**SNL1 (HSP70 co-chaperone SNL1), Saccharomyces cerevisiae**

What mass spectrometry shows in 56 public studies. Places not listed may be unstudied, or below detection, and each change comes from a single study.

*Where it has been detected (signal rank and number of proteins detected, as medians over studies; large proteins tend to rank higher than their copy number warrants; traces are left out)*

- cultured cells; rank 1500 of 3500 (44 studies, middle half 1300 to 1900)
- colonies; rank 1600 of 2500 (1 study)

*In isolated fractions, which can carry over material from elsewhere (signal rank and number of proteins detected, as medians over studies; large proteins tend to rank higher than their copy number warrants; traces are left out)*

- cultured cells, vacuolar membrane; rank 380 of 2600 (1 study)
- cultured cells, ER membranes, Rtn1 immunoisolation; rank 360 of 1600 (1 study)
- cultured cells, nucleus; rank 590 of 3300 (1 study)
- cultured cells, 6,000 g pellet; rank 670 of 4000 (1 study)
- cultured cells, mitochondria; rank 670 of 3500 (2 studies, 550 to 790)
- cultured cells, vacuoles; rank 530 of 2000 (1 study)
- cultured cells, 1,000 g pellet; rank 770 of 3900 (1 study)
- cultured cells, 3,000 g pellet; rank 790 of 3900 (1 study)
- cultured cells, ER membranes, Elo3 immunoisolation; rank 630 of 2100 (1 study)
- cultured cells, 12,000 g pellet; rank 890 of 3600 (1 study)

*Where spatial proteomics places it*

- endoplasmic reticulum; yeast cells

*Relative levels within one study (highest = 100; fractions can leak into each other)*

- fractions of cultured cells: ER membranes, Rtn1 immunoisolation 100, carbonate-washed membranes 19, crude membranes 7, whole 3
- fractions of cultured cells: 6,000 g pellet 100, 3,000 g pellet 93, 1,000 g pellet 84, 12,000 g pellet 46, down to 78,000 g pellet 2

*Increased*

- Saccharomyces cerevisiae BY4741 yeast cells; spe1 deletion vs wild type, both under 6 h nitrogen starvation: 1.8-fold (n=4)

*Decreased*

- haploid Saccharomyces cerevisiae cells grown in SCD medium; prior heat shock vs no heat shock, 1 h glucose starvation: 1.6-fold (n=4)
- haploid Saccharomyces cerevisiae cells grown in SCD medium; prior heat shock vs no heat shock, 1 h glucose starvation with antimycin A: 1.6-fold (n=4)
- mitochondria isolated from Saccharomyces cerevisiae YPH499 cells; 37 °C vs 23 °C in wild type: 2-fold (n=4)

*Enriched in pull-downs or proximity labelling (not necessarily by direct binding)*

- anti-ALFA pull-downs from Saccharomyces cerevisiae cells; ALFA-tagged Lcb1 pull-down vs untagged control pull-down: 2.5-fold (n=3)
- anti-ALFA pull-downs from Saccharomyces cerevisiae cells; ALFA-tagged Lcb1 lacking transmembrane helix 1 pull-down vs untagged control pull-down: 3.5-fold (n=3)
- GFP-Trap pull-downs from baker's yeast cells; Pwp2-GFP pull-down vs GFP alone, both with b2-DHFR clogger induced: quantified only in Pwp2 clogger (n=4)

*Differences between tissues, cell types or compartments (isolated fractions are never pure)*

- Saccharomyces cerevisiae cells expressing Elo3 bait grown in SCD complete medium; Elo3-isolated ER membranes vs whole cell lysate: 20-fold higher (n=3)
- Saccharomyces cerevisiae cells expressing Rtn1 bait grown in SCD complete medium; Rtn1-isolated ER membranes vs whole cell lysate: 17-fold higher (n=3)